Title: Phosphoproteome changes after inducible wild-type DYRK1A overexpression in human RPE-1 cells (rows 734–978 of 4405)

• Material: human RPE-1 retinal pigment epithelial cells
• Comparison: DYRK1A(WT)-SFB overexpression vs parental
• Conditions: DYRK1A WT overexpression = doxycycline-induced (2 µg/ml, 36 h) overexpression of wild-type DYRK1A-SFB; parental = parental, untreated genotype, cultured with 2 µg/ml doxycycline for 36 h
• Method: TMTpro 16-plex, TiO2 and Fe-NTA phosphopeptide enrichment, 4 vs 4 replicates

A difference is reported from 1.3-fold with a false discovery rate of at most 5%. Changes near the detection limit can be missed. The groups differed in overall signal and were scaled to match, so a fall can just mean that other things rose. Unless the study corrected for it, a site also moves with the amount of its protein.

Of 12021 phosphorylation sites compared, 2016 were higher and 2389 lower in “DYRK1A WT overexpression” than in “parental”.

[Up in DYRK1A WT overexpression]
• ARHGAP5 S765 [Q13017] [2.4×, 4/4 agree, q=0.007]
• SPEG S476 [Q15772] [2.4×, 4/4 agree, q=8e-05]
• XPR1 T690 [Q9UBH6] [2.4×, 4/4 agree, q=9e-05]
• LAMTOR1 S56 [Q6IAA8] [2.4×, 4/4 agree, q=0.0003]
• HDAC3 T76 [O15379] [2.4×, 4/4 agree, q=0.0003]
• KCTD12 S198 [Q96CX2] [2.3×, 4/4 agree, q=0.005]
• VCL S345 [P18206] [2.3×, 4/4 agree, q=2e-05]
• JPH2 T490 [Q9BR39] [2.3×, 4/4 agree, q=0.0001]
• SSR3 S11 [Q9UNL2] [2.3×, 4/4 agree, q=9e-05]
• PRUNE2 S586 [Q8WUY3] [2.3×, 4/4 agree, q=0.0004]
• DSG2 S701 [Q14126] [2.3×, 4/4 agree, q=4e-05]
• KRT18 S60 [P05783] [2.3×, 4/4 agree, q=0.02]
• CCDC6 S328 [Q16204] [2.3×, 4/4 agree, q=0.05]
• BACH1 S445 [O14867] [2.3×, 4/4 agree, q=0.0001]
• CDK18 S89 [Q07002] [2.3×, 4/4 agree, q=4e-05]
• GTPBP1 S12 [O00178] [2.3×, 4/4 agree, q=0.0001]
• PTPN13 S1243 [Q12923] [2.3×, 4/4 agree, q=0.0004]
• RAPGEF3 S864 [O95398] [2.3×, 4/4 agree, q=0.02]
• THOC1 S2 [A0A087WWS1] [2.3×, 4/4 agree, q=0.002]
• PDE1C S3 [Q14123] [2.3×, 4/4 agree, q=0.0002]
• MAGI1 S1379 [Q96QZ7] [2.3×, 4/4 agree, q=0.0002]
• DBN1 S342 [Q16643] [2.3×, 4/4 agree, q=0.0002]
• SLC7A5 T45 [Q01650] [2.3×, 4/4 agree, q=0.0001]
• RIC1 T992 [Q4ADV7] [2.3×, 4/4 agree, q=0.0008]
• KLF12 S293 [Q9Y4X4] [2.3×, 4/4 agree, q=0.004]
• PER1 S704 [O15534] [2.3×, 4/4 agree, q=0.005]
• NDRG1 T346 and/or T350 and/or S352 [Q92597] [2.3×, 4/4 agree, q=0.006]
• PPFIBP1 T1005 [Q86W92] [2.3×, 4/4 agree, q=0.0005]
• TGFBR2 S409 [P37173] [2.3×, 4/4 agree, q=0.0003]
• LUZP1 S957 [Q86V48] [2.3×, 4/4 agree, q=0.0003]
• CPSF7 T203 [Q8N684] [2.3×, 4/4 agree, q=0.0001]
• TNS3 T1214 [Q68CZ2] [2.3×, 4/4 agree, q=0.0002]
• DST S2215 [Q03001] [2.3×, 4/4 agree, q=0.0007]
• CAV1 S9 [Q03135] [2.3×, 4/4 agree, q=4e-05]
• ACTR10 S241 [Q9NZ32] [2.3×, 4/4 agree, q=0.003]
• BNIP3 S105 [F6RP06] [2.3×, 4/4 agree, q=0.005]
• ATXN2L S339 [Q8WWM7] [2.3×, 4/4 agree, q=0.0009]
• ZFYVE26 S297 [Q68DK2] [2.3×, 4/4 agree, q=0.0003]
• USP20 S134 [Q9Y2K6] [2.3×, 4/4 agree, q=0.001]
• CCNYL1 T125 [Q8N7R7] [2.3×, 4/4 agree, q=0.03]
• WDR59 S564 [Q6PJI9] [2.3×, 4/4 agree, q=0.0001]
• SEPT7 S404 [E7ES33] [2.3×, 4/4 agree, q=0.003]
• LMO7 S1595 [Q8WWI1] [2.3×, 4/4 agree, q=6e-05]
• ATXN2L T683 [Q8WWM7] [2.3×, 4/4 agree, q=0.0002]
• ANK3 S959 [Q12955] [2.3×, 4/4 agree, q=0.03]
• ADAMTS12 S609 and/or T613 and/or Y616 [P58397] [2.3×, 4/4 agree, q=0.0006]
• TJAP1 T422 [Q5JTD0] [2.3×, 4/4 agree, q=0.0001]
• PEAK1 S1374 [Q9H792] [2.3×, 4/4 agree, q=3e-05]
• FOXE1 S308 [O00358] [2.3×, 4/4 agree, q=0.001]
• PSEN2 S25 [P49810] [2.3×, 4/4 agree, q=3e-05]
• CCNYL1 S344 [Q8N7R7] [2.3×, 4/4 agree, q=0.0001]
• DBN1 T346 [Q16643] [2.3×, 4/4 agree, q=0.0003]
• MAP1B S1427 [P46821] [2.3×, 4/4 agree, q=0.0002]
• SPTAN1 S572 [Q13813] [2.3×, 4/4 agree, q=0.002]
• VWA8 S737 [A3KMH1] [2.3×, 2/2 agree, q=0.04]
• NHSL3 S342 [Q9P206] [2.3×, 4/4 agree, q=0.0003]
• SEPTIN9 S327 [Q9UHD8] [2.3×, 4/4 agree, q=0.0009]
• CIC T472 [Q96RK0] [2.3×, 4/4 agree, q=0.0003]
• NECTIN2 T459 [Q92692] [2.3×, 4/4 agree, q=0.03]
• NDRG1 S326 and/or T328 [Q92597] [2.3×, 4/4 agree, q=0.0003]
• TGFB1I1 S143 [O43294] [2.3×, 4/4 agree, q=0.001]
• ABLIM1 S110 [J3QSX6] [2.3×, 4/4 agree, q=0.0002]
• ARMCX3 S61 [Q9UH62] [2.3×, 4/4 agree, q=0.0004]
• EHMT1 T652 [Q9H9B1] [2.3×, 4/4 agree, q=0.002]
• TOMM20 S135 [Q15388] [2.3×, 4/4 agree, q=0.0002]
• SLC12A2 T217 [P55011] [2.3×, 4/4 agree, q=0.002]
• ZNF318 S2091 [Q5VUA4] [2.3×, 4/4 agree, q=9e-05]
• PKP4 S75 [Q99569] [2.3×, 4/4 agree, q=0.0003]
• NHS T997 [Q6T4R5] [2.3×, 4/4 agree, q=5e-05]
• IL6ST S839 [P40189] [2.3×, 4/4 agree, q=4e-05]
• AHNAK2 S5395 [Q8IVF2] [2.3×, 4/4 agree, q=0.001]
• USP36 S939 [Q9P275] [2.2×, 4/4 agree, q=0.005]
• TJP2 S499 [Q9UDY2] [2.2×, 4/4 agree, q=0.0005]
• RABGAP1 T488 [Q9Y3P9] [2.2×, 4/4 agree, q=2e-05]
• NEXN S226 [Q0ZGT2] [2.2×, 4/4 agree, q=0.0001]
• TMEM45A S271 [Q9NWC5] [2.2×, 4/4 agree, q=0.0002]
• EVA1B S152 [Q9NVM1] [2.2×, 4/4 agree, q=0.0002]
• SSB T362 [P05455] [2.2×, 4/4 agree, q=0.0001]
• MAP1B S1376 [P46821] [2.2×, 4/4 agree, q=8e-05]
• LZTS3 T648 [O60299] [2.2×, 4/4 agree, q=4e-05]
• SMARCAD1 T54 and/or S57 [Q9H4L7] [2.2×, 3/3 agree, q=0.04]
• NCKAP5L S493 [Q9HCH0] [2.2×, 4/4 agree, q=0.004]
• CCNY S336 [Q8ND76] [2.2×, 4/4 agree, q=0.0001]
• LIMCH1 S201 [Q9UPQ0] [2.2×, 4/4 agree, q=0.0001]
• CKAP4 S460 [Q07065] [2.2×, 4/4 agree, q=0.003]
• DDR2 S461 [Q16832] [2.2×, 4/4 agree, q=0.004]
• LIFR S1077 [P42702] [2.2×, 4/4 agree, q=0.003]
• CEP170B S1546 [J3KQR7] [2.2×, 4/4 agree, q=0.0003]
• TNIK S769 [Q9UKE5] [2.2×, 4/4 agree, q=0.0003]
• ZNF185 S453 [O15231] [2.2×, 4/4 agree, q=0.0001]
• FNTA S373 [P49354] [2.2×, 4/4 agree, q=0.0008]
• CTTNBP2NL S557 [Q9P2B4] [2.2×, 4/4 agree, q=0.0001]
• PDLIM1 S90 [O00151] [2.2×, 4/4 agree, q=0.004]
• MYRF S294 [Q9Y2G1] [2.2×, 4/4 agree, q=0.03]
• ABCA1 S1296 [O95477] [2.2×, 4/4 agree, q=0.002]
• PACSIN3 S327 [Q9UKS6] [2.2×, 4/4 agree, q=0.0004]
• PALLD S641 [Q8WX93] [2.2×, 4/4 agree, q=0.02]
• UBE2J1 S251 [Q9Y385] [2.2×, 4/4 agree, q=0.0003]
• PLEC S4618 [Q15149] [2.2×, 4/4 agree, q=0.003]
• ABLIM1 S329 [J3QSX6] [2.2×, 4/4 agree, q=2e-05]
• LMNA T19 [P02545] [2.2×, 4/4 agree, q=0.0002]
• MAP1B S1260 [P46821] [2.2×, 4/4 agree, q=0.0001]
• LARP4 S597 [Q71RC2] [2.2×, 4/4 agree, q=0.0006]
• KCTD3 S711 [Q9Y597] [2.2×, 4/4 agree, q=0.0001]
• AFAP1 S664 [Q8N556] [2.2×, 4/4 agree, q=0.0002]
• NAA38 S29 [Q9BRA0] [2.2×, 4/4 agree, q=0.0007]
• BAZ2B S1678 [Q9UIF8] [2.2×, 4/4 agree, q=3e-05]
• GAS2L1 S490 [Q99501] [2.2×, 4/4 agree, q=0.0005]
• DDRGK1 S30 [Q96HY6] [2.2×, 4/4 agree, q=0.0002]
• GIT1 T480 [Q9Y2X7] [2.2×, 4/4 agree, q=0.002]
• BAZ2B S1680 [Q9UIF8] [2.2×, 4/4 agree, q=6e-05]
• TJP1 S968 [Q07157] [2.2×, 4/4 agree, q=0.0003]
• KCTD12 S151 [Q96CX2] [2.2×, 4/4 agree, q=0.001]
• TNIK S640 [Q9UKE5] [2.2×, 4/4 agree, q=0.0005]
• WFS1 S32 [O76024] [2.2×, 4/4 agree, q=0.0002]
• PPIP5K2 S1016 [O43314] [2.2×, 4/4 agree, q=6e-05]
• RNF169 S403 [Q8NCN4] [2.2×, 4/4 agree, q=0.0002]
• CAMSAP1 S563 [Q5T5Y3] [2.1×, 4/4 agree, q=0.001]
• MAP1A S2106 [P78559] [2.1×, 4/4 agree, q=0.0001]
• CRIM1 S1016 [Q9NZV1] [2.1×, 4/4 agree, q=0.0003]
• RREB1 S236 [A0A087X055] [2.1×, 4/4 agree, q=0.0004]
• GPBP1L1 T301 [Q9HC44] [2.1×, 4/4 agree, q=0.0002]

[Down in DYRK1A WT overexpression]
• DTL T429 [Q9NZJ0] [3×, 4/4 agree, q=0.0002]
• TICRR S441 [Q7Z2Z1] [3×, 4/4 agree, q=0.03]
• POLE T2023 [Q07864] [3×, 4/4 agree, q=8e-06]
• POLR1G S459 [O15446] [3×, 4/4 agree, q=0.0003]
• SPDL1 S555 [Q96EA4] [3×, 4/4 agree, q=0.0001]
• SKA3 S317 [Q8IX90] [3×, 3/3 agree, q=0.0004]
• HDAC9 S22 [Q9UKV0] [3×, 3/3 agree, q=0.001]
• LMNA S414 [P02545] [3×, 4/4 agree, q=7e-05]
• PCM1 S93 [Q15154] [3×, 4/4 agree, q=1e-05]
• CLSPN S1316 [Q9HAW4] [3×, 4/4 agree, q=0.0001]
• INSYN2B S305 [A6NMK8] [3×, 4/4 agree, q=3e-05]
• PPP4R3B S840 [Q5MIZ7] [3×, 4/4 agree, q=2e-05]
• HIRIP3 S227 [Q9BW71] [3×, 4/4 agree, q=0.003]
• GTF3A S175 [Q92664] [3×, 4/4 agree, q=2e-05]
• TOP2A S1374 [P11388] [3×, 4/4 agree, q=0.01]
• LIG1 T195 [P18858] [3×, 4/4 agree, q=0.008]
• MKI67 S2002 [P46013] [3×, 4/4 agree, q=0.0003]
• TICRR S1045 [Q7Z2Z1] [3×, 4/4 agree, q=4e-05]
• HAT1 S361 [O14929] [3×, 4/4 agree, q=0.0001]
• LRCH3 S516 [Q96II8] [3×, 4/4 agree, q=0.004]
• PDS5B T1370 [Q9NTI5] [3×, 4/4 agree, q=0.0006]
• FOXK2 S428 [Q01167] [3×, 4/4 agree, q=0.0004]
• KIF20B S1740 [Q96Q89] [2.9×, 4/4 agree, q=0.0003]
• REV3L S1030 and/or T1041 [O60673] [2.9×, 4/4 agree, q=0.004]
• KANSL3 S536 and/or S540 [Q9P2N6] [2.9×, 4/4 agree, q=0.0006]
• LRWD1 S243 [Q9UFC0] [2.9×, 4/4 agree, q=9e-05]
• ACD S339 [Q96AP0] [2.9×, 4/4 agree, q=0.0005]
• KIF20A S825 [O95235] [2.9×, 4/4 agree, q=0.0002]
• USP36 S546 [Q9P275] [2.9×, 4/4 agree, q=0.0001]
• MKI67 S1815 [P46013] [2.9×, 4/4 agree, q=4e-05]
• MCMBP T160 [Q9BTE3] [2.9×, 4/4 agree, q=0.0001]
• MDC1 T1425 [Q14676] [2.9×, 4/4 agree, q=0.0004]
• DBR1 S514 [Q9UK59] [2.9×, 4/4 agree, q=0.0003]
• MKI67 T1801 [P46013] [2.9×, 4/4 agree, q=0.03]
• RANBP2 T1412 [P49792] [2.9×, 4/4 agree, q=0.0002]
• RACGAP1 T579 [Q9H0H5] [2.9×, 4/4 agree, q=0.0004]
• FBXO28 S344 [Q9NVF7] [2.9×, 4/4 agree, q=0.001]
• TROAP S334 [Q12815] [2.9×, 4/4 agree, q=0.001]
• WEE1 S642 [P30291] [2.9×, 4/4 agree, q=0.0003]
• CKAP2 T683 [Q8WWK9] [2.9×, 4/4 agree, q=0.0001]
• CENPC T734 [Q03188] [2.9×, 4/4 agree, q=0.004]
• NFATC2IP S204 [Q8NCF5] [2.9×, 4/4 agree, q=0.0004]
• NUMA1 S2010 [A0A087WY61] [2.9×, 4/4 agree, q=0.002]
• GAS2L3 S431 [Q86XJ1] [2.9×, 4/4 agree, q=0.0007]
• ZNF638 S1401 [Q14966] [2.9×, 4/4 agree, q=2e-05]
• TFAP4 S124 [Q01664] [2.9×, 4/4 agree, q=0.0004]
• NPAT S207 [Q14207] [2.9×, 4/4 agree, q=0.001]
• USP1 S313 [O94782] [2.9×, 4/4 agree, q=1e-05]
• UHRF1 S287 [Q96T88] [2.9×, 4/4 agree, q=5e-05]
• BEND3 S164 [Q5T5X7] [2.9×, 4/4 agree, q=0.0005]
• PCNA S261 [P12004] [2.9×, 4/4 agree, q=3e-05]
• CDAN1 T71 [Q8IWY9] [2.9×, 4/4 agree, q=2e-05]
• ZFP36L2 S440 [P47974] [2.9×, 4/4 agree, q=0.02]
• CHAF1A S951 [Q13111] [2.9×, 4/4 agree, q=1e-05]
• MCM9 S762 [Q9NXL9] [2.9×, 4/4 agree, q=6e-05]
• DPYSL2 T514 [Q16555] [2.9×, 4/4 agree, q=0.0003]
• CCDC61 S334 [Q9Y6R9] [2.9×, 4/4 agree, q=0.0008]
• MKI67 S1253 [P46013] [2.9×, 4/4 agree, q=2e-05]
• NCAPD3 S1372 [P42695] [2.9×, 4/4 agree, q=0.004]
• GPATCH11 S117 [Q8N954] [2.8×, 4/4 agree, q=0.001]
• NUP98 S1023 [P52948] [2.8×, 4/4 agree, q=0.0002]
• LIG1 S913 [P18858] [2.8×, 4/4 agree, q=8e-05]
• BAZ2A S1783 [Q9UIF9] [2.8×, 4/4 agree, q=2e-05]
• CABLES2 S105 [Q9BTV7] [2.8×, 4/4 agree, q=0.001]
• EZH2 T487 [Q15910] [2.8×, 4/4 agree, q=0.0001]
• SPIN1 S124 [Q9Y657] [2.8×, 4/4 agree, q=9e-05]
• RBM27 T888 [Q9P2N5] [2.8×, 4/4 agree, q=0.001]
• BUB1 S459 [O43683] [2.8×, 4/4 agree, q=0.0001]
• HASPIN S147 [Q8TF76] [2.8×, 4/4 agree, q=0.0003]
• NCAPG S1015 [Q9BPX3] [2.8×, 4/4 agree, q=0.001]
• MBD4 S387 [O95243] [2.8×, 4/4 agree, q=7e-05]
• AHCTF1 S1541 [Q8WYP5] [2.8×, 4/4 agree, q=0.0002]
• ZNF618 S354 [Q5T7W0] [2.8×, 4/4 agree, q=0.0003]
• BEND3 S33 [Q5T5X7] [2.8×, 4/4 agree, q=0.001]
• KIF4A S394 [O95239] [2.8×, 4/4 agree, q=0.001]
• SRCAP S2889 [A0A0A0MS59] [2.8×, 4/4 agree, q=0.0001]
• CDC25A S18 [P30304] [2.8×, 4/4 agree, q=0.002]
• STMN1 S38 [P16949] [2.8×, 4/4 agree, q=0.03]
• TICRR T1633 [Q7Z2Z1] [2.8×, 4/4 agree, q=0.0002]
• PDS5B S1140 [Q9NTI5] [2.8×, 4/4 agree, q=0.002]
• NOPCHAP1 S178 [Q8N5I9] [2.8×, 4/4 agree, q=2e-05]
• MKI67 S1937 [P46013] [2.8×, 4/4 agree, q=0.0003]
• MTBP S639 [Q96DY7] [2.8×, 4/4 agree, q=0.002]
• KIF23 S911 [Q02241] [2.8×, 4/4 agree, q=2e-05]
• NDC80 S5 [O14777] [2.8×, 4/4 agree, q=2e-05]
• SLX4 S1452 [Q8IY92] [2.8×, 4/4 agree, q=0.002]
• NCL S67 [P19338] [2.8×, 4/4 agree, q=7e-05]
• MAPK1IP1L S6 [Q8NDC0] [2.8×, 4/4 agree, q=0.0008]
• NASP S726 [P49321] [2.8×, 3/3 agree, q=0.007]
• MEPCE S152 [Q7L2J0] [2.8×, 4/4 agree, q=0.001]
• MCM2 S26 [P49736] [2.8×, 4/4 agree, q=2e-05]
• TTK S436 [P33981] [2.8×, 4/4 agree, q=0.0004]
• LRWD1 S259 [Q9UFC0] [2.8×, 4/4 agree, q=0.0002]
• TUBA1B S48 [P68363] [2.8×, 4/4 agree, q=4e-05]
• RFC1 S552 [P35251] [2.8×, 4/4 agree, q=0.04]
• TLK2 S73 [Q86UE8] [2.8×, 4/4 agree, q=0.009]
• ADAT1 S191 [Q9BUB4] [2.8×, 4/4 agree, q=0.0003]
• ANKRD12 S149 [Q6UB98] [2.7×, 3/3 agree, q=0.005]
• UBAP1 S253 [Q9NZ09] [2.7×, 4/4 agree, q=0.04]
• DSN1 S58 [Q9H410] [2.7×, 4/4 agree, q=0.0001]
• INCENP T145 [Q9NQS7] [2.7×, 4/4 agree, q=0.0002]
• RBM7 S136 [Q9Y580] [2.7×, 3/3 agree, q=0.002]
• PAXX S148 [Q9BUH6] [2.7×, 4/4 agree, q=2e-05]
• DAB2IP S887 [H0Y3A3] [2.7×, 4/4 agree, q=0.0001]
• AHCTF1 S2226 [Q8WYP5] [2.7×, 4/4 agree, q=0.0002]
• H1-10 S2 [Q92522] [2.7×, 4/4 agree, q=0.0001]
• RBM42 S135 [Q9BTD8] [2.7×, 4/4 agree, q=0.0009]
• FOXK2 S170 [Q01167] [2.7×, 4/4 agree, q=0.002]
• TLK2 S94 [Q86UE8] [2.7×, 4/4 agree, q=0.0004]
• GINS2 S182 [Q9Y248] [2.7×, 4/4 agree, q=0.0003]
• DTL T516 [Q9NZJ0] [2.7×, 4/4 agree, q=3e-05]
• MKI67 S579 [P46013] [2.7×, 4/4 agree, q=3e-05]
• RO60 S19 [P10155] [2.7×, 4/4 agree, q=0.002]
• MSH6 S137 [P52701] [2.7×, 4/4 agree, q=2e-05]
• CIT S1582 [O14578] [2.7×, 4/4 agree, q=0.003]
• ENSA S2 [O43768] [2.7×, 4/4 agree, q=0.01]
• CENPF S834 [P49454] [2.7×, 3/3 agree, q=0.002]
• TOP2A S1377 [P11388] [2.7×, 4/4 agree, q=0.01]
• TOP2B S1452 [Q02880] [2.7×, 4/4 agree, q=0.0007]
• CHTF18 S871 [Q8WVB6] [2.7×, 4/4 agree, q=0.0003]
• CLCC1 S524 [Q96S66] [2.7×, 4/4 agree, q=0.001]
• NDE1 S282 [Q9NXR1] [2.7×, 4/4 agree, q=7e-05]
• TERF2 S365 [Q15554] [2.7×, 4/4 agree, q=2e-05]